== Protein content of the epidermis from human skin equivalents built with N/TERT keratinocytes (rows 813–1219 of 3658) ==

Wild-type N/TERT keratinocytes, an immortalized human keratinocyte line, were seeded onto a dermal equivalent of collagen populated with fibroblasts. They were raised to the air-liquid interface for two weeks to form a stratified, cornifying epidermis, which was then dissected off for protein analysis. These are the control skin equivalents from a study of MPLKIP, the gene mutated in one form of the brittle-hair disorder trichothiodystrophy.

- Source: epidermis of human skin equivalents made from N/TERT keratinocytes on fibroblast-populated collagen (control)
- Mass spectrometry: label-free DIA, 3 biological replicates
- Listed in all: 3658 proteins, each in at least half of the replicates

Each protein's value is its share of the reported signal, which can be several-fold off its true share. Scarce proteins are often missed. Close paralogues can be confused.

EIF5B: 100 ppm; AK3: 100 ppm; ATOX1: 100 ppm; RPL30: 100 ppm; UQCRH: 100 ppm; COPE: 100 ppm; GGH: 100 ppm; MYO1C: 100 ppm; SERPINB8: 100 ppm; NDRG1: 100 ppm; EIF4G1: 100 ppm; SEPTIN9: 100 ppm; CACYBP: 100 ppm; YWHAH: 100 ppm; EIF3H: 100 ppm; NDUFB10: 100 ppm; UPF1: 100 ppm; PSMC3: 99 ppm; PSMB5: 99 ppm; CES2: 99 ppm; SRSF2: 99 ppm; STRAP: 99 ppm.
HNRNPUL1: 99 ppm; GSTK1: 98 ppm; CAD: 98 ppm; DDX1: 98 ppm; HYOU1: 98 ppm; DNM1L: 98 ppm; HDLBP: 98 ppm; PTGR1: 97 ppm; CD9: 97 ppm; NUDT21: 97 ppm; EIF4E: 97 ppm; ASAH1: 96 ppm; NANS: 96 ppm; AP2A1: 96 ppm; IPO7: 96 ppm; ETHE1: 96 ppm; FDXR: 95 ppm; ARPC1B: 95 ppm; ITGB1: 95 ppm; GDI1: 95 ppm; COPB1: 95 ppm; LAMC2: 95 ppm.
SCEL: 95 ppm; PDHB: 94 ppm; ANXA6: 94 ppm; PRDX4: 94 ppm; ARL8B/ARL8A: 94 ppm; RSU1: 94 ppm; TAF15: 94 ppm; AKR7A2: 94 ppm; DNM2: 94 ppm; ELOB: 94 ppm; ENOPH1: 94 ppm; ITGAV: 93 ppm; TOM1: 93 ppm; RRBP1: 93 ppm; CRYAB: 93 ppm; TPD52L1: 93 ppm; BAX: 93 ppm; RPL19: 92 ppm; NHERF1: 92 ppm; MTAP: 92 ppm; THRAP3: 92 ppm; CAPZA2: 92 ppm.
EEA1: 92 ppm; EIF3I: 91 ppm; HAL: 91 ppm; APMAP: 91 ppm; TMED9: 91 ppm; PSMA4: 91 ppm; TP53I3: 91 ppm; GART: 91 ppm; GOLGA4: 91 ppm; PABPC3/PABPC1: 91 ppm; CARS1: 91 ppm; PTMA: 91 ppm; TAX1BP3: 90 ppm; SLC3A2: 90 ppm; IRF6: 90 ppm; DDTL/DDT: 90 ppm; MVD: 90 ppm; PRPF19: 90 ppm; LMNB1: 89 ppm; PSMD5: 89 ppm; ELAVL1: 89 ppm; DECR1: 89 ppm.
HARS1: 89 ppm; PCNP: 89 ppm; RPL4: 89 ppm; GPX1: 88 ppm; ERP44: 88 ppm; HNRNPH3: 88 ppm; USP9Y/USP9X: 88 ppm; PBDC1: 87 ppm; SEPTIN2: 87 ppm; DYNLRB1: 87 ppm; PSMF1: 87 ppm; PSMB7: 87 ppm; LRRC59: 86 ppm; ATP6V1F: 86 ppm; CPSF6: 86 ppm; TXNL1: 86 ppm; G3BP1: 86 ppm; ITGA3: 86 ppm; SERPINB6: 86 ppm; RO60: 86 ppm; SNX1: 86 ppm; UNC45A: 86 ppm.
PEF1: 86 ppm; ARPC5: 86 ppm; PFDN2: 86 ppm; OXSR1: 85 ppm; HSPH1: 85 ppm; NAP1L1: 85 ppm; CLCA2: 85 ppm; PFDN6: 85 ppm; NDUFS3: 85 ppm; MRPL12: 84 ppm; SERPINB7: 84 ppm; H2AZ1/H2AZ2: 84 ppm; RAB14: 84 ppm; ATP5MF: 83 ppm; IPO5: 83 ppm; HMGA2: 83 ppm; RNPEP: 83 ppm; CTSC: 83 ppm; EML2: 82 ppm; GNAI2: 82 ppm; EFTUD2: 82 ppm; ANXA11: 82 ppm.
PDCD6: 82 ppm; PIK3C3: 82 ppm; ISG15: 81 ppm; CAB39: 81 ppm; HLA-B: 81 ppm; HPRT1: 81 ppm; EIF3M: 81 ppm; TSN: 80 ppm; ADK: 80 ppm; STAT3: 80 ppm; PFKL: 80 ppm; FARSA: 80 ppm; HSDL2: 80 ppm; WDR77: 80 ppm; IARS1: 80 ppm; ABLIM1: 79 ppm; PTGFRN: 79 ppm; SLK: 79 ppm; MANF: 79 ppm; EIF1: 79 ppm; ESYT1: 79 ppm; SNU13: 79 ppm.
BUB3: 78 ppm; HNRNPH1: 78 ppm; BZW1: 78 ppm; MAPK13: 78 ppm; SPTBN2: 78 ppm; LSS: 78 ppm; SNX3: 78 ppm; NAP1L4: 78 ppm; SARNP: 77 ppm; EIF3E: 77 ppm; BTF3: 77 ppm; FAM25G/FAM25C/FAM25A: 77 ppm; ECH1: 77 ppm; PSME3: 77 ppm; RAB1B: 76 ppm; NSDHL: 76 ppm; NIT2: 76 ppm; RPA1: 76 ppm; EPS8L1: 76 ppm; GEMIN5: 76 ppm; RCC1: 76 ppm; XPNPEP1: 76 ppm.
CD44: 76 ppm; CNPY2: 75 ppm; SLC25A3: 75 ppm; TMEM43: 75 ppm; CYFIP2/CYFIP1: 75 ppm; PSAPL1: 74 ppm; SF3B1: 74 ppm; SNRPF: 74 ppm; UQCRC2: 74 ppm; NDUFV2: 74 ppm; EHD2: 74 ppm; LAMTOR3: 74 ppm; PDHA1: 74 ppm; PGM1: 74 ppm; ZNF185: 74 ppm; RAB6B/RAB6A: 74 ppm; RNPS1: 74 ppm; CORO1C: 74 ppm; NCKAP1: 73 ppm; FGFBP1: 73 ppm; GSTA4: 73 ppm; SF3B3: 73 ppm.
ATP6V0D1: 73 ppm; PABPC4: 73 ppm; NAPA: 73 ppm; EIF2S3: 73 ppm; SF1: 72 ppm; CMPK1: 72 ppm; CALM2/CALM3/CALM1: 72 ppm; DNPH1: 72 ppm; RBM14: 72 ppm; UBXN1: 72 ppm; PSMD6: 72 ppm; TJP2: 72 ppm; EIF5: 72 ppm; DDOST: 72 ppm; GALE: 72 ppm; BSG: 72 ppm; CCDC124: 72 ppm; WDR4: 71 ppm; HMGB3: 71 ppm; EIF4H: 71 ppm; AP3B1: 71 ppm; DKC1: 71 ppm.
ARSA: 71 ppm; USO1: 71 ppm; GAN: 71 ppm; NAXE: 71 ppm; STOM: 71 ppm; LAMC1: 71 ppm; NDUFS8: 70 ppm; ALDH16A1: 70 ppm; SERPINB2: 70 ppm; DPP3: 70 ppm; CHMP3: 70 ppm; PPP1R7: 70 ppm; CZIB: 69 ppm; MPST: 69 ppm; SRP9: 69 ppm; PDLIM5: 69 ppm; COPS6: 69 ppm; MYH4/MYH8/MYH2/…: 69 ppm; PFN2: 69 ppm; LPP: 69 ppm; LAMP1: 68 ppm; ECI1: 68 ppm.
IGF2BP2: 68 ppm; SUGT1: 68 ppm; NOP56: 68 ppm; CAPNS1: 68 ppm; DDX21: 67 ppm; NAMPT: 67 ppm; MESD: 67 ppm; RCN1: 67 ppm; TWF2: 67 ppm; FLG2: 67 ppm; JPT1: 67 ppm; S100A7A: 67 ppm; UBQLN2: 67 ppm; OGDH: 67 ppm; COX6C: 67 ppm; NPM3: 67 ppm; PAFAH1B1: 66 ppm; COL17A1: 66 ppm; ARL3: 66 ppm; PIN1: 66 ppm; PPIL1: 66 ppm; CANX: 66 ppm.
PSMD1: 66 ppm; GSPT1: 66 ppm; LRPPRC: 65 ppm; PFDN1: 65 ppm; IPO9: 65 ppm; PDLIM4: 65 ppm; ACOX1: 65 ppm; NDUFS1: 65 ppm; NPC2: 65 ppm; EHD4: 65 ppm; PDCD5: 65 ppm; PPP3CA: 65 ppm; KRT23: 65 ppm; UGDH: 65 ppm; PTBP1: 65 ppm; NMT1: 65 ppm; COL7A1: 65 ppm; ABI1: 65 ppm; GPS1: 65 ppm; SRP68: 65 ppm; COX4I1: 64 ppm; SH3GLB2: 64 ppm.
PGAM5: 64 ppm; SUCLG2: 64 ppm; TOM1L2: 64 ppm; COPG1: 64 ppm; GTF2I: 64 ppm; CD81: 63 ppm; ITPA: 63 ppm; SSH3: 63 ppm; RIGI: 63 ppm; GAA: 63 ppm; FHL2: 63 ppm; DLAT: 63 ppm; SEC23A: 63 ppm; ACOT11: 63 ppm; PAXX: 63 ppm; IMMT: 62 ppm; SLC25A24: 62 ppm; SEC24C: 62 ppm; RPN2: 62 ppm; CAVIN3: 62 ppm; CAVIN1: 62 ppm; TSPO: 62 ppm.
PRMT5: 62 ppm; ACOT13: 62 ppm; GORASP2: 62 ppm; ERLIN2: 62 ppm; SAFB/SAFB2: 62 ppm; SNRPA: 62 ppm; ABHD14B: 62 ppm; PSMB8: 62 ppm; CD59: 62 ppm; CYFIP1: 62 ppm; DCTN3: 62 ppm; SNRPA1: 61 ppm; RANGAP1: 61 ppm; PITPNA: 61 ppm; TRA2A: 61 ppm; SSRP1: 61 ppm; GALK1: 61 ppm; DYNC1LI1: 61 ppm; TRIM16: 61 ppm; ZNF207: 61 ppm; GMFB: 61 ppm; AK4: 61 ppm.
TRIP6: 61 ppm; BRK1: 60 ppm; KTN1: 60 ppm; PAK2: 60 ppm; GSPT2/GSPT1: 60 ppm; API5: 60 ppm; GSDMA: 60 ppm; CCDC6: 60 ppm; U2AF1: 60 ppm; TXNDC12: 60 ppm; THY1: 60 ppm; PRKDC: 60 ppm; NDUFA5: 60 ppm; UBE2V2: 60 ppm; CHMP1B: 59 ppm; DRG1: 59 ppm; NUP205: 59 ppm; ATP5PB: 59 ppm; LSM4: 59 ppm; QDPR: 59 ppm; ARHGEF1: 59 ppm; ASS1: 59 ppm.
RHOC/RHOA: 59 ppm; TRADD: 58 ppm; ACAA1: 58 ppm; BBOX1: 58 ppm; COLGALT1: 58 ppm; NSUN2: 58 ppm; FBLN1: 58 ppm; AARS1: 58 ppm; ADSS2: 58 ppm; BPNT1: 58 ppm; CTPS1: 57 ppm; TMED2: 57 ppm; PURB: 57 ppm; DEK: 57 ppm; DCXR: 57 ppm; DENR: 57 ppm; SRSF9: 57 ppm; ARF6: 57 ppm; LSM8: 56 ppm; TRA2B: 56 ppm; SNX6: 56 ppm; THBS2: 56 ppm.
DCTN1: 56 ppm; RPL6: 56 ppm; CPNE3: 56 ppm; GMPS: 56 ppm; MYO6: 56 ppm; SH3GL1: 56 ppm; OCIAD2: 56 ppm; VAPA: 55 ppm; MYH2/MYH1: 55 ppm; NQO1: 55 ppm; SRM: 55 ppm; SRP54: 55 ppm; METAP1: 55 ppm; DPYSL3: 55 ppm; UQCRFS1: 55 ppm; ACAA2: 54 ppm; FERMT1: 54 ppm; GNL1: 54 ppm; ALDH2: 54 ppm; ACIN1: 54 ppm; PIN4: 54 ppm; ABCF2: 54 ppm.
SCRN1: 54 ppm; EIF4G2: 54 ppm; NTPCR: 54 ppm; DDX19B/DDX19A: 54 ppm; SRRM2: 54 ppm; SF3A1: 54 ppm; CTSA: 54 ppm; SARG: 54 ppm; MYDGF: 54 ppm; WARS1: 54 ppm; NDUFA4: 54 ppm.